Pseudouridine synthase (ZMO0576) in Zymomonas mobilis

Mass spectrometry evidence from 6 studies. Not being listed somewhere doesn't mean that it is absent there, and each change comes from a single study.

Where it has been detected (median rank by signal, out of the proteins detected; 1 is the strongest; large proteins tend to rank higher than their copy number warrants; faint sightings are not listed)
• cultured cells  no. 520 of 1500 (6 studies, 410 to 670)

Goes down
• cellobiose-adapted growth vs glucose growth [cell pellets of Zymomonas mobilis ZM4 expressing Caulobacter crescentus glycosyl hydrolase GH3]: 1.5x (n=3)
• 100% hydrolysate vs minimal medium [Zymomonas mobilis ZM4 cultures grown anaerobically]: 1.9x (n=3)